Fecal metabolites of Swiss Webster mice mono-colonized with Clostridium sporogenes versus germ-free

Germ-free adult male Swiss Webster mice were colonized with Clostridium sporogenes alone for four weeks on standard chow and compared with germ-free controls, using hydrophilic interaction chromatography mass spectrometry of feces with library-based identification. C. sporogenes is an anaerobe that ferments amino acids in pairs through Stickland reactions. It is also known for reducing tryptophan to indolepropionic acid.

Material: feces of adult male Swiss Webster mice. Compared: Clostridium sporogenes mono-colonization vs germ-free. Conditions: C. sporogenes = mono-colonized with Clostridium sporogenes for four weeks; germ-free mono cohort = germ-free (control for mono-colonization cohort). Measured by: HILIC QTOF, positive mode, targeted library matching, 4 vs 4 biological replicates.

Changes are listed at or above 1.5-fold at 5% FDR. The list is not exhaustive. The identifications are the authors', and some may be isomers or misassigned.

Of 80 compounds tested, 18 were higher and 19 lower in “C. sporogenes” than in “germ-free mono cohort”.

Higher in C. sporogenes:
Putrescine: 58-fold, 4/4 agree; Indolepropionic acid: 28-fold, 4/4 agree; N,N-Dimethylglycine: 21-fold, 4/4 agree; Histamine: 8.6-fold, 4/4 agree; Riboflavin: 5.5-fold, 4/4 agree; Agmatine: 5.5-fold, 4/4 agree; Cadaverine: 5.2-fold, 4/4 agree; Biliverdin: 4.9-fold, 4/4 agree; Methylnicotinic acid: 3.2-fold, 4/4 agree; Taurocholic acid: 2.9-fold, 4/4 agree; Imidazoleacetic acid: 2.8-fold, 4/4 agree; Tauroursodeoxycholic acid: 2.3-fold, 4/4 agree; 5,6-Dihydrothymine: 2.1-fold, 4/4 agree; N-Methyl-aspartic acid: 2.1-fold, 4/4 agree; Glutamic acid: 2-fold, 4/4 agree; 5-Methoxyindole-3-acetic acid: 1.9-fold, 4/4 agree; Ursocholic acid: 1.9-fold, 4/4 agree; Linolenic acid: 1.7-fold, 4/4 agree.

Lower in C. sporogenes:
Thiamine: 30-fold, 4/4 agree; Deoxycytidine: 23-fold, 4/4 agree; Guanosine: 21-fold, 4/4 agree; Proline: 14-fold, 4/4 agree; Threonine: 11-fold, 4/4 agree; Choline: 7.3-fold, 4/4 agree; 5-Methylcytosine: 5.3-fold, 4/4 agree; Glucosamine: 3.6-fold, 4/4 agree; Citrulline: 3.4-fold, 4/4 agree; Nicotinamide: 2.5-fold, 4/4 agree; Serine: 2.2-fold, 4/4 agree; Arginine: 1.9-fold, 4/4 agree; Carnitine: 1.9-fold, 4/4 agree; Spermine: 1.8-fold, 4/4 agree; Glycine: 1.7-fold, 4/4 agree; Tryptophan: 1.7-fold, 4/4 agree; Creatine: 1.7-fold, 4/4 agree.
Allo-isoleucine or Isoleucine: 1.6-fold, 4/4 agree; Asparagine: 1.6-fold, 4/4 agree.

Indolepropionic acid rises about 28-fold, the expected product of this organism's reductive tryptophan pathway. Proline, a classic Stickland electron acceptor, falls about 14-fold, along with threonine and other amino acids. Putrescine, cadaverine and agmatine, products of amino acid decarboxylation, are higher.